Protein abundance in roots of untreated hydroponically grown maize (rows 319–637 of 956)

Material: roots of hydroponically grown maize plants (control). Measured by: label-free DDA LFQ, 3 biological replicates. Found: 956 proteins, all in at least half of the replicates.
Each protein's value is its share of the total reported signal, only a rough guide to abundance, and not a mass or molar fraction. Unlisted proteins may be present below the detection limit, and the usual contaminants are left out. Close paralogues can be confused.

Id	Description	Amount (%)
B4FQQ1	Reactive Intermediate Deaminase A chloroplastic	0.067
A0A1D6F5C3	Protein disulfide-isomerase	0.067
ZEAMMB73_Zm00001d035761	Peptidyl-prolyl cis-trans isomerase	0.066
ZEAMMB73_Zm00001d021050	Ribulose-phosphate 3-epimerase	0.066
B4FT31	Dehydroascorbate reductase	0.066
LOC100191167	Protein phosphatase 2C isoform epsilon	0.066
C0P455	60S ribosomal protein L4-1	0.065
LOC100285183	Subtilisin-like protease	0.064
RPS4	Small ribosomal subunit protein eS4	0.063
ZEAMMB73_Zm00001d043601	Malic enzyme	0.063
B4FMD3	40S ribosomal protein S23-2	0.063
ZEAMMB73_Zm00001d038658	NADH dehydrogenase [ubiquinone] flavoprotein 2 mitochondrial	0.062
ZEAMMB73_Zm00001d005649	Voltage-dependent anion channel protein1a	0.062
B6UCV5	Shikimate biosynthesis protein aroDE	0.062
ZEAMMB73_Zm00001d005276	Polyadenylate-binding protein	0.061
B4FUE0	Obg-like ATPase 1	0.061
ZEAMMB73_Zm00001d009638	Ketol-acid reductoisomerase	0.061
A0A1D6HR40	Dirigent protein	0.061
A0A1D6FSC6	40S ribosomal protein S26	0.061
UBF9	Ubiquitin-ribosomal protein eS31 fusion protein	0.061
ZEAMMB73_Zm00001d032114	D-3-phosphoglycerate dehydrogenase 2 chloroplastic	0.061
A0A1D6QAN9	ATG8-interacting protein 1	0.06
A0A1D6GEX5	Short chain alcohol dehydrogenase1	0.06
A0A1D6DW07	D-3-phosphoglycerate dehydrogenase	0.059
C0PHH5	Dihydrolipoyl dehydrogenase	0.059
BIPE2	Luminal-binding protein 2	0.059
ZEAMMB73_Zm00001d007824	60S ribosomal protein L4-1	0.059
LOC100280729	Fasciclin-like arabinogalactan protein 2	0.059
LOC100283365	HXXXD-type acyl-transferase family protein	0.059
LOC542251	Dehydrin3	0.059
ZEAMMB73_Zm00001d001831	Pyruvate kinase	0.058
ZEAMMB73_Zm00001d054089	Putative TCP-1/cpn60 chaperonin family protein isoform 1	0.058
A0A1D6QQY5	26S protease regulatory subunit 8 homolog B	0.058
B4FAG0	dTDP-glucose dehydratase homolog csu219	0.057
ZEAMMB73_Zm00001d029457	Nucleoredoxin1	0.057
A0A1D6L8F0	Dihydrolipoamide acetyltransferase component of pyruvate dehydrogenase complex	0.056
ZEAMMB73_Zm00001d031344	Induced stolen tip protein TUB8	0.056
ZEAMMB73_Zm00001d018479	NADH dehydrogenase [ubiquinone] 1 alpha subcomplex subunit 9 mitochondrial	0.056
LOC100273432	Aspartyl protease AED1	0.056
B6SMC7	40S ribosomal protein S29	0.056
expB6	Beta-expansin 1a	0.055
LOC100282762	DNA repair protein RAD23	0.055
CPN60II	Chaperonin CPN60-2, mitochondrial	0.055
Q5I204	Brain acid soluble protein 1	0.055
LOC100273542	Protein binding protein	0.055
ZEAMMB73_Zm00001d030968	Flowering locus K homology domain	0.055
LOC100282838	ERBB-3 BINDING PROTEIN 1	0.055
ZEAMMB73_Zm00001d001900	Putative cysteine protease RD21B	0.054
RPP1A	Large ribosomal subunit protein P1	0.054
ZEAMMB73_Zm00001d008210	Germin-like protein	0.054
B6SGX0	60S ribosomal protein L36	0.054
ZEAMMB73_Zm00001d005228	Ribosomal protein L22p/L17e family protein	0.054
B6SHM7	40S ribosomal protein S7	0.054
A0A1D6GZ86	3-isopropylmalate dehydratase large subunit	0.053
B4FL64	Ribosomal protein L19	0.053
A0A1D6MD15	Aspartic proteinase A1	0.053
ZEAMMB73_Zm00001d031556	AIR12	0.053
B4FL49	Nascent polypeptide-associated complex subunit beta	0.052
LOC100381507	Peroxidase	0.052
ZEAMMB73_Zm00001d045027	3-oxoacyl-[acyl-carrier-protein] synthase I chloroplastic	0.052
LOC100216875	Peroxidase	0.051
B4FR90	Hyaluronan / mRNA binding family	0.051
ZEAMMB73_Zm00001d009740	Plasminogen activator inhibitor 1 RNA-binding protein	0.051
A0A1D6JSM9	T-complex protein 1 subunit gamma	0.051
A0A1D6MY05	Glycine-rich RNA-binding protein 3 mitochondrial	0.051
LOC100282529	Dirigent protein	0.051
ZEAMMB73_Zm00001d026642	DNA binding activity3	0.051
B7ZY93	Thioredoxin reductase	0.051
B4FNT1	Elongation factor 1-beta	0.051
ZEAMMB73_Zm00001d031825	ATP synthase subunit d, mitochondrial	0.05
LOC100422791	Nascent polypeptide-associated complex subunit beta	0.05
B6U0S1	Elongation factor 2	0.05
B4FU88	Peroxidase	0.049
A0A1D6LBZ7	Inactive protein FRIGIDA	0.049
A0A1D6K8Q0	Nucleic acid binding protein	0.049
B6T872	60S ribosomal protein L32	0.049
A0A1D6HUQ4	Methylmalonate-semialdehyde dehydrogenase [acylating] mitochondrial	0.049
GRP	Glycine-rich RNA binding protein	0.049
ZEAMMB73_Zm00001d018633	Pyridoxal 5-phosphate synthase-like subunit PDX1.2	0.049
B6TG61	40S ribosomal protein S16	0.048
LOC100192580	Eukaryotic translation initiation factor 3 subunit G	0.048
K7US39	Dihydrolipoyl dehydrogenase	0.048
A0A1D6J5A3	Nuclear transport factor 2 (NTF2) family protein with RNA binding (RRM-RBD-RNP motifs) domain	0.048
K7UVD7	Ribonuclease	0.048
B4FM15	60S ribosomal protein L28-1	0.048
B4FJ16	Succinate dehydrogenase [ubiquinone] iron-sulfur subunit, mitochondrial	0.048
LOC100382295	UTP--glucose-1-phosphate uridylyltransferase	0.048
A0A1D6Q2Q6	26S protease regulatory subunit 6B	0.047
A0A1D6F5U0	Alpha-mannosidase	0.047
LOC100274480	Putative desiccation-related protein LEA14	0.047
A0A1D6LSP5	Elongation factor gamma1	0.047
ZEAMMB73_Zm00001d012161	60S ribosomal protein L5-1 homolog b	0.046
B4FZ29	Argininosuccinate synthase chloroplastic	0.046
PHI1	Glucose-6-phosphate isomerase, cytosolic	0.046
A0A1D6HWI7	Proteasome subunit beta type	0.046
LOC100273121	Carboxypeptidase	0.045
TUBA5/TUBA6	Tubulin alpha-5 chain	0.045
LOC100285075	Ubiquitin-fold modifier 1	0.045
LOC100280885	PVR3-like protein	0.045
ZEAMMB73_Zm00001d013223	Retrovirus-related Pol polyprotein LINE-1	0.045
LOC542734	Glutathione transferase5	0.045
C0P530	Chaperonin 60 subunit beta 2 chloroplastic	0.044
B8A1R8	5-methyltetrahydropteroyltriglutamate--homocysteine methyltransferase 1	0.044
B4FHM5	60S ribosomal protein L37a	0.044
LOC103639463	Mitochondrial outer membrane protein porin 2	0.044
LOC100284080	Aldolase-type TIM barrel family protein	0.044
LOC100275940	Nucleic acid-binding OB-fold-like protein	0.044
ZEAMMB73_Zm00001d048021	Allene oxide synthase1	0.044
B4FAL8	Selenium-binding protein 3	0.044
B6T8U0	Plasminogen activator inhibitor 1 RNA-binding protein	0.043
CPN60I	Chaperonin CPN60-1, mitochondrial	0.043
LOC100191165	2-dehydro-3-deoxyphosphooctonate aldolase	0.043
C0PCX2	Cysteine synthase	0.043
LOC100194015	Adenine nucleotide alpha hydrolase-like superfamily protein	0.043
B6SII7	40S ribosomal protein S15	0.043
ZEAMMB73_Zm00001d024952	Aconitate hydratase	0.043
B4FE30	10 kDa chaperonin	0.043
B6UAV8	60S ribosomal protein L18a	0.042
ZEAMMB73_Zm00001d018555	Homoserine kinase	0.042
ZEAMMB73_Zm00001d020669	Formate tetrahyrofolate ligase	0.042
B6TNM0	Malonyl CoA-acyl carrier protein transacylase	0.042
LOC100285927	Auxin-responsive family protein	0.042
A0A1D6KFZ0	Sulfurtransferase	0.042
ZEAMMB73_Zm00001d009774	Nucleoside diphosphate kinase	0.042
A0A1D6QDD0	UMP-CMP kinase family protein	0.042
B6SZ83	Actin-7	0.042
ZEAMMB73_Zm00001d004768	Glycosyl hydrolase superfamily protein	0.041
ZEAMMB73_Zm00001d007215	26S proteasome regulatory subunit 4 homolog A	0.041
ZEAMMB73_Zm00001d031701	60S ribosomal protein L38	0.041
ZEAMMB73_Zm00001d021999	Nuclear transport factor 2 (NTF2) family protein with RNA binding (RRM-RBD-RNP motifs) domain	0.041
ZEAMMB73_Zm00001d005315	Calcium-dependent lipid-binding (CaLB domain) family protein	0.041
A0A1D6MY67	Coatomer subunit delta	0.041
P49727	Cytochrome b-c1 complex subunit Rieske, mitochondrial	0.04
C4IYY6	60S acidic ribosomal protein P2A	0.04
C0PAU7	Glucose-6-phosphate isomerase	0.04
A0A1D6ESW5	Pyruvate dehydrogenase E1 component subunit beta	0.04
rf2d	Aldehyde dehydrogenase5	0.04
ZEAMMB73_Zm00001d003457	PLAT domain-containing protein 3	0.04
A0A1D6GIN9	Adenylyl cyclase-associated protein	0.04
A0A1D6PWZ8	RNA-binding (RRM/RBD/RNP motifs) family protein	0.04
A0A1D6MK49	Retrovirus-related Pol polyprotein LINE-1	0.039
UPTG	Probable UDP-arabinopyranose mutase 1	0.039
B6T3D4	Methionyl-tRNA synthetase	0.039
LOC542525	Chitinase chem5	0.039
ZBP14	14 kDa zinc-binding protein	0.039
K7UTZ2	Spliceosome RNA helicase BAT1 isoform 1	0.039
C0P6Q4	Protein BTR1	0.039
B4FBC8	Peroxidase	0.039
A0A1D6K902	Pyruvate kinase	0.039
FDH	Alcohol dehydrogenase class-3	0.038
A0A1D6HWS1	Dirigent protein	0.038
B4F8V5	NADH dehydrogenase [ubiquinone] iron-sulfur protein 1 mitochondrial	0.038
B4FX16	Macrophage migration inhibitory factor	0.038
ZEAMMB73_Zm00001d018090	Annexin	0.038
A0A1D6M3P0	Alpha/beta-Hydrolases superfamily protein	0.038
LOC100283201	Minor allergen Alt a 7	0.038
nfa103	NAP1-related protein 2	0.037
C0HFK2	FAS1 domain-containing protein	0.037
ZEAMMB73_Zm00001d019089	HIPL1 protein	0.037
LOC100191222	Triosephosphate isomerase	0.037
ZEAMMB73_Zm00001d038776	Putative mitochondrial-processing peptidase subunit alpha-2 chloroplastic/mitochondrial	0.037
LOC100382182	Pyrophosphate--fructose 6-phosphate 1-phosphotransferase subunit beta	0.037
ZEAMMB73_Zm00001d007048	NADH dehydrogenase [ubiquinone] flavoprotein 1, mitochondrial	0.037
ZEAMMB73_Zm00001d003974	Phosphoenolpyruvate carboxylase family protein	0.037
LOC100193743	Malate dehydrogenase	0.037
ZEAMMB73_Zm00001d006439	ATP synthase3	0.037
B4FID0	60S ribosomal protein L18-3	0.036
A0A1D6N5L5	Extradiol ring-cleavage dioxygenase	0.036
B6TNF1	Calnexin	0.036
PER2	Peroxidase 2	0.036
B4FH88	Bifunctional protein FolD 2	0.036
LOC100273624	Tropinone reductase-like protein	0.036
ZEAMMB73_Zm00001d049043	Multiple organellar RNA editing factor 1 mitochondrial	0.035
TUBB4/TUBB3	Tubulin beta-4 chain	0.035
ZEAMMB73_Zm00001d040084	Fructose-bisphosphate aldolase	0.035
ZEAMMB73_Zm00001d037656	Xylanase inhibitor protein 1	0.035
B6SYU7	Cox19-like CHCH family protein	0.035
PER42	Peroxidase 42	0.035
LOC100501647	Hsp70-Hsp90 organizing protein 3	0.035
LOC100037812	Aldose reductase	0.034
K7URC3	Putative nucleolin-like family protein	0.034
HDT2	Histone deacetylase HDT2	0.034
LOC100280528	OB-fold nucleic acid binding domain containing protein	0.034
B4FKG5	Abscisic acid stress ripening1	0.033
ZEAMMB73_Zm00001d043261	Universal stress protein PHOS34	0.033
ZEAMMB73_Zm00001d027533	LysM domain-containing GPI-anchored protein 2	0.033
ZEAMMB73_Zm00001d022009	NAD(P)-binding Rossmann-fold superfamily protein	0.033
CHIA	Endochitinase A	0.033
B4FVB1	Actin-7	0.033
A0A1D6GRB4	Alanine aminotransferase5	0.033
cox2	Cytochrome c oxidase subunit 2	0.033
FDX3	Ferredoxin-3, chloroplastic	0.032
B6U3A0	Glycine-rich RNA-binding protein 7	0.032
LOX	Lipoxygenase	0.032
C0P4K4	L-ascorbate peroxidase S chloroplastic/mitochondrial	0.032
LOC100273860	Peroxiredoxin	0.031
B6T1H5	60S ribosomal protein L12	0.031
B6T6V5	Ubiquitin carboxyl-terminal hydrolase	0.031
ZEAMMB73_Zm00001d017830	Pyrophosphate--fructose 6-phosphate 1-phosphotransferase subunit alpha 2	0.031
ZEAMMB73_Zm00001d017091	Isocitrate dehydrogenase	0.031
B4F817	Dehydroascorbate reductase	0.031
ZEAMMB73_Zm00001d008387	40S ribosomal protein S5	0.031
ZEAMMB73_Zm00001d044575	Alpha/beta-Hydrolases superfamily protein	0.031
PHB1	Prohibitin	0.031
LOC100217298	Aldose 1-epimerase	0.03
B4F840	Putative aldo-keto reductase 4	0.03
CHI	Chalcone--flavanone isomerase	0.03
B4F9G8	Pyruvate kinase	0.03
ZEAMMB73_Zm00001d033554	Succinate dehydrogenase12	0.03
ZEAMMB73_Zm00001d035095	Calmodulin	0.03
LOC100284805	10-deacetylbaccatin III 10-O-acetyltransferase	0.03
ZEAMMB73_Zm00001d053580	Acetyltransferase component of pyruvate dehydrogenase complex	0.03
gpt	Glucose-6-phosphate/phosphate translocator 2	0.03
B6TB21	Anamorsin homolog	0.029
B4FF24	UDP-glucuronic acid decarboxylase 5	0.029
ZEAMMB73_Zm00001d009488	ATP synthase subunit beta	0.029
B6SYF5	Peptidylprolyl isomerase	0.029
ZEAMMB73_Zm00001d045302	Zea nodulation homolog1	0.029
NIR	Ferredoxin--nitrite reductase, chloroplastic	0.029
GST4	Glutathione S-transferase 4	0.029
ZEAMMB73_Zm00001d017330	ATP-dependent Clp protease proteolytic subunit	0.029
ZEAMMB73_Zm00001d015134	Putative ATP synthase 24 kDa subunit mitochondrial	0.029
A0A1D6I5N9	Protein disulfide isomerase8	0.029
A0A1D6DYK6	Polyadenylate-binding protein RBP45C	0.028
B4FID6	Isocitrate dehydrogenase	0.028
B4FMV3	V-type proton ATPase subunit G	0.028
A0A1D6GFP8	40S ribosomal protein S18	0.028
B4FSN1	Thiolase1	0.028
ZEAMMB73_Zm00001d024518	Acyl-CoA-binding protein1	0.028
C0PB44	LL-diaminopimelate aminotransferase chloroplastic	0.028
ZEAMMB73_Zm00001d007753	Eukaryotic aspartyl protease family protein	0.028
ZEAMMB73_Zm00001d045000	40S ribosomal protein S17-4	0.028
ZEAMMB73_Zm00001d038057	Acyl carrier protein	0.028
A0A1D6GGV2	60S ribosomal protein L13a-1	0.028
A0A1D6KWK0	60S ribosomal protein L24-2	0.028
C0P5C0	Importin subunit alpha	0.028
LOC100382120	Monodehydroascorbate reductase 1 peroxisomal	0.028
LOC100136885	Superoxide dismutase	0.028
B8A367	Cysteine synthase	0.028
C4JA40	Phosphoribosylformylglycinamidine cyclo-ligase	0.028
LOC100272259	Chaperonin CPN60-like 2 mitochondrial	0.027
K7UR93	Ubiquitin family protein	0.027
BX7	TRIBOA-glucoside O-methyltransferase BX7	0.027
B4FX25	Putative UDP-arabinopyranose mutase 5	0.027
ZEAMMB73_Zm00001d031971	Vignain	0.027
A0A1D6QCJ3	Splicing factor, arginine/serine-rich 7	0.027
A0A1D6MR55	Gamma carbonic anhydrase 1 mitochondrial	0.027
aoc	Allene oxide cyclase	0.026
K7VDH6	RNA-binding (RRM/RBD/RNP motifs) family protein	0.026
P29038	L-lactate dehydrogenase	0.026
B4FMP6	NAD(P)-linked oxidoreductase superfamily protein	0.026
A0A1D6MDY4	V-type proton ATPase subunit C	0.025
ZEAMMB73_Zm00001d037180	Gibberellin receptor GID1L2	0.025
Q84UX6	Nucleosome assembly protein 1	0.025
P30756	Histone H2B.2	0.025
C4JBB4	Co-chaperone protein SBA1	0.025
LOC100191877	N-acetyl-gamma-glutamyl-phosphate reductase	0.025
A0A1D6PNB5	U2 snRNP auxiliary factor large subunit	0.025
LOC100502537	Rhodanese-like domain-containing protein 19 mitochondrial	0.025
K7ULE9	Extensin-like protein	0.025
srp32	ASF/SF2-like pre-mRNA splicing factor SRP32	0.025
ZEAMMB73_Zm00001d009594	Aspartic proteinase A1	0.025
B6TF92	Stress responsive protein	0.025
ZEAMMB73_Zm00001d025413	40S ribosomal protein S10-1	0.024
ZEAMMB73_Zm00001d049683	Putative L-gulonolactone oxidase 6	0.024
POR1	Outer plastidial membrane protein porin	0.024
ZEAMMB73_Zm00001d043098	Cytochrome b5 reductase	0.024
ZEAMMB73_Zm00001d012378	SOUL heme-binding family protein	0.024
LOC103639054	40S ribosomal protein S19	0.024
ZEAMMB73_Zm00001d032748	Nucleolin 2	0.024
A0A1D6J5I5	Fatty acid biosynthesis1	0.024
B6TGG7	3-oxoacyl-[acyl-carrier-protein] synthase	0.024
ZEAMMB73_Zm00001d028918	NADH ubiquinone oxidoreductase1	0.024
LOC100283791	Fiber protein Fb19	0.024
A0A1D6H7L5	Tyrosine aminotransferase	0.024
A0A1D6MMW2	Pectin acetylesterase	0.024
B4FRQ7	Proteasome subunit beta	0.024
ZEAMMB73_Zm00001d026649	Opaque endosperm7	0.023
A0A1D6P2Q0	Transducin/WD40 repeat-like superfamily protein	0.023
C0PDG3	Heat shock protein 90-6 mitochondrial	0.023
HDT3/HDT1	Histone deacetylase HDT3	0.023
A0A1D6LDQ9	GroES-like zinc-binding alcohol dehydrogenase family protein	0.023
A0A1D6DVH0	Glucose-6-phosphate 1-epimerase	0.023
ZEAMMB73_Zm00001d044829	Putative carboxylesterase 2	0.023
PLD1	Phospholipase D alpha 1	0.023
A0A1D6H287	4-coumarate--CoA ligase 1	0.023
B6TRJ7	Splicing factor U2af 38 kDa subunit	0.023
A0A1D6JSS7	Putative mitochondrial-processing peptidase subunit beta mitochondrial	0.023
A0A096RBT2	D-amino-acid transaminase chloroplastic	0.023
ZEAMMB73_Zm00001d017401	Hsp70-Hsp90 organizing protein 3	0.023
SBP1	Herbicide safener binding protein	0.023
ZEAMMB73_Zm00001d052336	Peroxidase	0.022
LOC100283354	Prolyl carboxypeptidase like protein	0.022
B6THR9	3-isopropylmalate dehydrogenase	0.022
LOC100286092	Bifunctional inhibitor/lipid-transfer protein/seed storage 2S albumin superfamily protein	0.022
ZEAMMB73_Zm00001d039770	Fasciclin-like arabinogalactan protein 11	0.022
ZEAMMB73_Zm00001d018282	Subtilisin-like protease SBT1.4	0.022
A0A1D6NFN0	Glutamate synthase 1	0.022
ZEAMMB73_Zm00001d038616	ER6 protein	0.022
ZEAMMB73_Zm00001d002853	Putative beta-D-xylosidase 6	0.022
ZEAMMB73_Zm00001d048947	Pathogenesis-related protein3	0.022
A0A1D6NV83	Proteasome subunit beta	0.022
A0A1D6IPZ1	Proteasome subunit alpha type	0.022
ZEAMMB73_Zm00001d048053	Putative inactive receptor kinase	0.022
A0A1D6F2U1	Protein transport protein SEC31 homolog B	0.021
B6SIP0	Ribonucloprotein	0.021
LOC100285670	Activator of 90 kDa heat shock protein ATPase	0.021
A0A1D6LZY1	Heat shock protein 4	0.021
ZEAMMB73_Zm00001d045450	3-phosphoshikimate 1-carboxyvinyltransferase	0.021
A0A1D6ETY2	Triose phosphate isomerase2	0.021
LOC100276755	Stress-response A/B barrel domain-containing protein UP3	0.021
ZEAMMB73_Zm00001d044648	Alpha-L-arabinofuranosidase 1	0.021
ZEAMMB73_Zm00001d042783	DUF538 family protein	0.021
A0A1D6FH31	DUF4378 domain protein	0.021
ZEAMMB73_Zm00001d006388	Ribosomal protein L15	0.021
LOC100272696	GrpE protein homolog	0.021
K7TY03	Alanine--tRNA ligase	0.021
LOC100281514	Carboxypeptidase	0.02
ZEAMMB73_Zm00001d036550	Lipid binding protein	0.02